**Tp53bp1, TP53-binding protein 1, Mus musculus [P70399] (entries 1 to 190 of 380)**

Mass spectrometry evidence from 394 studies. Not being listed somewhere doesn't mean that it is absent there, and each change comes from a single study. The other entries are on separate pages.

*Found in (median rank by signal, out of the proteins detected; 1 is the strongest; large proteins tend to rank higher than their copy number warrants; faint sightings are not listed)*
* cortical neurons (Mus musculus with West Nile virus) [rank 160 of 4800 (1 study)]
* embryo head [rank 210 of 7400 (1 study)]
* KP-1 cells [rank 170 of 3600 (1 study)]
* MH22a cells [rank 490 of 6300 (1 study)]
* spermatogonia [rank 550 of 5900 (2 studies, 310 to 790)]
* neocortex [rank 520 of 5100 (1 study)]
* ML-1 cells [rank 640 of 7000 (1 study)]
* cortical neurons [rank 600 of 5500 (7 studies, 180 to 1600)]
* retinal progenitor cells [rank 610 of 4700 (1 study)]
* posterior presomitic mesoderm [rank 930 of 7400 (1 study)]
* Neuro-2a cells [rank 930 of 6900 (3 studies, 850 to 1700)]
* spermatocytes [rank 940 of 7000 (1 study)]
* KPK cells [rank 680 of 3700 (1 study)]
* forebrain excitatory neurons [rank 780 of 4700 (1 study)]
* somites [rank 1000 of 7500 (1 study)]
* anterior presomitic mesoderm [rank 1000 of 7500 (1 study)]
* spinal cord stem cell cultures [rank 840 of 4900 (1 study)]
* mIMCD-3 cells [rank 940 of 5100 (2 studies, 790 to 1100)]
* orthotopic ovarian tumor [rank 410 of 930 (1 study)]
* lung tumor [rank 900 of 4400 (1 study)]
* head [rank 1000 of 5800 (1 study)]
* inhibitory forebrain neurons [rank 830 of 3800 (1 study)]
* blood progenitor cells [rank 1200 of 8300 (1 study)]
* T cells [rank 1100 of 6100 (3 studies, 940 to 3400)]
* primary neurons [rank 1400 of 9200 (1 study)]
* Th17 cells [rank 1200 of 6000 (1 study)]
* fibroblasts [rank 1200 of 6400 (2 studies, 910 to 1500)]
* cortical cultures [rank 790 of 2700 (2 studies, 330 to 1200)]
* NSC-34 cells [rank 1300 of 6300 (1 study)]
* cortico-hippocampal neurons [rank 1000 of 3800 (1 study)]
* NIH-3T3 cells [rank 1200 of 5000 (4 studies, 310 to 2000)]
* ovary [rank 1400 of 6900 (2 studies, 420 to 2400)]
* C2C12 myotubes [rank 1300 of 5400 (2 studies, 560 to 2000)]
* B16-F10 cells [rank 1500 of 7400 (1 study)]
* lymph node T cells [rank 1500 of 7000 (1 study)]
* B cells [rank 1400 of 6000 (3 studies, 430 to 1800)]
* neuroblastoma tumor [rank 1600 of 8200 (2 studies, 1100 to 2200)]
* embryonic cerebral cortex [rank 1500 of 6200 (2 studies, 990 to 1900)]
* colon epithelium (Mus musculus with Citrobacter rodentium) [rank 1500 of 6300 (1 study)]
* neural progenitor cells [rank 1300 of 4600 (2 studies, 600 to 2000)]
* thalamus [rank 1800 of 8800 (1 study)]
* cortical cultures (Mus musculus with Human alphaherpesvirus 1) [rank 1200 of 4100 (1 study)]
* MIN6 cells [rank 1800 of 8300 (1 study)]
* Y1 cells [rank 1200 of 3400 (1 study)]
* embryo [rank 1500 of 5400 (2 studies, 1200 to 1800)]
* kidney medullary cells [rank 1400 of 4200 (1 study)]
* cortical astrocytes [rank 1700 of 6500 (1 study)]
* preMegE bone marrow progenitors [rank 1400 of 4200 (1 study)]
* spleen B cells [rank 1700 of 5900 (2 studies, 1500 to 1900)]
* activated CD4+ T cells [rank 1500 of 4600 (2 studies, 1100 to 1800)]
* 1-cell embryo [rank 1100 of 2500 (1 study)]
* podocytes [rank 1900 of 7400 (1 study)]
* LLC cells [rank 1700 of 5500 (1 study)]
* activated B cells [rank 2000 of 7800 (2 studies, 1900 to 2200)]
* C2C12 cells [rank 1800 of 6100 (2 studies, 1300 to 2400)]
* skin fibroblasts [rank 1700 of 5400 (1 study)]
* hippocampal neurons [rank 2000 of 7300 (2 studies, 1200 to 2900)]
* pluripotent stem cells [rank 2000 of 7000 (1 study)]
* MEF cells [rank 1700 of 5100 (1 study)]
* cardiac outflow tract [rank 1900 of 6200 (1 study)]
* LM3 cells [rank 1800 of 5800 (1 study)]
* Hepa 1-6 cells [rank 2100 of 7800 (1 study)]
* CLU177 cells [rank 1600 of 4100 (1 study)]
* embryonic stem cells [rank 1800 of 5300 (20 studies, middle half 1500 to 2300)]
* pancreatic islets [rank 1900 of 5900 (5 studies, 1400 to 2600)]
* cecal submucosal edema [rank 1100 of 2100 (1 study)]
* lung fibroblasts [rank 2100 of 7100 (1 study)]
* diaphragm [rank 2000 of 6100 (1 study)]
* cerebral cortex [rank 1900 of 5600 (10 studies, middle half 1700 to 2800)]
* naive CD8+ T cells [rank 1800 of 4700 (2 studies, 1600 to 1900)]
* gastruloids [rank 1800 of 5000 (1 study)]
* tail tendon [rank 1200 of 2300 (1 study)]
* preCFU-E bone marrow progenitors [rank 1700 of 4400 (1 study)]
* hypothalamus [rank 2000 of 6200 (6 studies, 1700 to 2900)]
* colon epithelial cells [rank 2200 of 6800 (3 studies, 1800 to 2600)]
* lens [rank 1500 of 3100 (2 studies, 1400 to 1500)]
* E0771 cells [rank 2100 of 6000 (1 study)]
* primary myoblasts [rank 1900 of 5000 (2 studies, 920 to 2900)]
* pancreatic epithelial cells [rank 2000 of 5400 (1 study)]
* activated splenocytes [rank 1900 of 5000 (1 study)]
* cultured hippocampal neurons [rank 1800 of 4400 (1 study)]
* Th2 cells [rank 2300 of 7200 (2 studies, 1000 to 3600)]
* GT1-7 cells [rank 1800 of 4200 (1 study)]
* microglia [rank 2200 of 6300 (7 studies, 1200 to 3800)]
* Ba/F3 cells [rank 1900 of 4900 (3 studies, 1800 to 2700)]
* MII oocytes [rank 2000 of 5200 (2 studies, 1900 to 2100)]
* hepatoma cells [rank 2600 of 8600 (1 study)]
* natural killer cells [rank 1900 of 4600 (1 study)]
* dentate gyrus granule cell layer [rank 1700 of 3700 (1 study)]
* muscle stem cells [rank 2100 of 5900 (2 studies, 2100 to 2200)]
* peritoneal mast cells [rank 1900 of 4700 (1 study)]
* glomeruli [rank 2800 of 9700 (1 study)]
* naive CD4+ T cells [rank 1800 of 4200 (2 studies, 1700 to 1900)]
* small intestine [rank 2100 of 5200 (1 study)]
* neural stem cells [rank 1700 of 3600 (4 studies, 750 to 4700)]
* neural retina [rank 2300 of 6200 (2 studies, 1800 to 2800)]
* spinal cord neural stem cells [rank 2100 of 5400 (1 study)]
* iKras PDAC cells [rank 2100 of 5100 (1 study)]
* N9 microglia [rank 2300 of 6300 (1 study)]
* CD4+ T cells [rank 2500 of 7100 (7 studies, 1300 to 3600)]
* spinal cord macrophages [rank 2800 of 8400 (1 study)]
* intestine [rank 2700 of 7800 (2 studies, 1700 to 3700)]
* CD8+ T cells [rank 2500 of 6700 (11 studies, middle half 1900 to 2800)]
* immortalized bone marrow-derived macrophages [rank 2100 of 4800 (4 studies, 1200 to 2600)]
* γδT17 cells [rank 2400 of 6100 (1 study)]
* brain [rank 2400 of 5800 (31 studies, middle half 1500 to 3000)]
* quadriceps muscle [rank 2000 of 4000 (1 study)]
* astrocytes [rank 2600 of 6800 (2 studies, 2100 to 3100)]
* testis [rank 2700 of 7200 (5 studies, 1900 to 3400)]
* fetal liver HSPCs [rank 2000 of 3800 (1 study)]
* cytotoxic T cells [rank 2600 of 6600 (5 studies, 1700 to 2700)]
* bEnd.3 cells [rank 2300 of 5300 (2 studies, 1400 to 3300)]
* peritoneal exudate cells [rank 2200 of 4700 (1 study)]
* intestinal epithelial cells [rank 2800 of 7300 (1 study)]
* thymus [rank 2900 of 7900 (2 studies, 2700 to 3200)]
* femur [rank 2600 of 6200 (1 study)]
* brainstem [rank 2300 of 5000 (2 studies, 1800 to 2900)]
* olfactory bulb [rank 2400 of 5200 (2 studies, 1500 to 3300)]
* bone marrow pro/pre-B cells [rank 2200 of 4200 (1 study)]
* MutuDC cells [rank 2700 of 6400 (1 study)]
* cortical GFP-negative cells [rank 2200 of 3900 (2 studies, 1800 to 2500)]
* midbrain [rank 2500 of 5100 (1 study)]
* cortical thymic epithelial cells [rank 1900 of 2900 (1 study)]
* late 1-cell embryo [rank 2500 of 5200 (2 studies)]
* hippocampus [rank 2500 of 5400 (18 studies, middle half 2100 to 2800)]
* round spermatids [rank 2700 of 6100 (2 studies, 1900 to 3600)]
* marginal zone B cells [rank 2400 of 4900 (1 study)]
* splenic marginal zone B cells [rank 2400 of 4900 (1 study)]
* prefrontal cortex [rank 2500 of 5100 (3 studies, 2400 to 2600)]
* BMA3.1A7 cells [rank 2600 of 5500 (1 study)]
* bone marrow inflammatory monocytes [rank 2900 of 6700 (1 study)]
* large intestine [rank 3000 of 7300 (1 study)]
* kidney glomerulus [rank 3300 of 8800 (1 study)]
* AML cells [rank 2700 of 5600 (1 study)]
* lung adenocarcinoma cells [rank 2700 of 5500 (1 study)]
* embryonic fibroblasts [rank 2900 of 6500 (16 studies, middle half 2300 to 3300)]
* induced regulatory T cells [rank 2200 of 3800 (1 study)]
* mast cells [rank 3000 of 6600 (1 study)]
* pelvis [rank 2900 of 6100 (1 study)]
* dorsal root ganglion [rank 3300 of 7900 (3 studies, 2700 to 3800)]
* Pfa1 cells [rank 2400 of 4100 (1 study)]
* striatum [rank 2800 of 5700 (7 studies, 1600 to 4300)]
* RAW264.7 cells [rank 2800 of 5500 (2 studies, 2700 to 2800)]
* forearm bone [rank 3000 of 6400 (1 study)]
* kidney [rank 3200 of 7400 (6 studies, 1900 to 5100)]
* J774A.1 cells [rank 2900 of 5900 (1 study)]
* ventral tegmental area [rank 2200 of 3200 (1 study)]
* spleen [rank 3400 of 7800 (8 studies, middle half 2600 to 4100)]
* heart [rank 2700 of 4900 (7 studies, 2000 to 3600)]
* B16 cells [rank 2900 of 5600 (1 study)]
* tenocytes [rank 3100 of 6200 (1 study)]
* calvarial osteoblasts [rank 2700 of 4800 (1 study)]
* NCU10K cells [rank 2400 of 3600 (1 study)]
* muscle [rank 2300 of 3500 (1 study)]
* nucleus accumbens [rank 2900 of 5400 (1 study)]
* spleen T cells [rank 2300 of 3300 (1 study)]
* BV-2 cells [rank 3300 of 7100 (2 studies, 3100 to 3600)]
* forebrain [rank 3500 of 7600 (1 study)]
* pericytes [rank 2800 of 5000 (1 study)]
* CGR8 cells [rank 3100 of 6000 (1 study)]
* bone marrow-derived macrophages [rank 3200 of 6300 (5 studies, 1900 to 4700)]
* blood basophils [rank 2500 of 3700 (1 study)]
* pancreatic cancer cells [rank 3400 of 7100 (1 study)]
* subcutaneous white adipose tissue [rank 3200 of 6100 (3 studies, 1700 to 4800)]
* gonadal adipose tissue [rank 3400 of 6400 (1 study)]
* retina [rank 2900 of 4800 (5 studies, 2500 to 3500)]
* cerebellum [rank 3300 of 6000 (7 studies, 1300 to 3600)]
* Hoxb8 progenitor cells [rank 3000 of 4800 (1 study)]
* frontal cortex [rank 3200 of 5400 (2 studies, 2600 to 3700)]
* IMG microglial cells [rank 3800 of 7700 (2 studies, 3400 to 4300)]
* lineage-negative bone marrow cells [rank 2800 of 4000 (1 study)]
* cortex [rank 3600 of 6700 (1 study)]
* spinal cord [rank 3200 of 5400 (2 studies, 2000 to 4400)]
* lung [rank 3700 of 7000 (9 studies, middle half 3300 to 4200)]
* glomerular endothelial cells [rank 2800 of 4000 (1 study)]
* liver sinusoidal endothelial cells [rank 3600 of 6500 (1 study)]
* dentate gyrus [rank 3100 of 4700 (1 study)]
* cancer-associated fibroblasts [rank 3400 of 5500 (1 study)]
* blastocyst [rank 3400 of 5100 (2 studies, 2600 to 4100)]
* glomerulus [rank 3800 of 6300 (3 studies, 2100 to 4100)]
* gonadal white adipocytes [rank 4200 of 7600 (1 study)]
* AML12 cells [rank 3700 of 5800 (2 studies, 2700 to 4800)]
* stomach [rank 4300 of 7700 (3 studies, 3400 to 4400)]
* liver [rank 4400 of 7900 (10 studies, middle half 3500 to 5500)]
* pancreatic cancer organoids [rank 3500 of 5100 (1 study)]
* intestinal organoids [rank 3600 of 5300 (2 studies, 3100 to 4200)]
* brain endothelial cells [rank 3700 of 5500 (1 study)]
* small cell lung cancer cells [rank 3800 of 5700 (1 study)]
* sciatic nerve [rank 4400 of 7100 (2 studies, 4100 to 4600)]
* bone marrow [rank 4600 of 7600 (2 studies, 3800 to 5400)]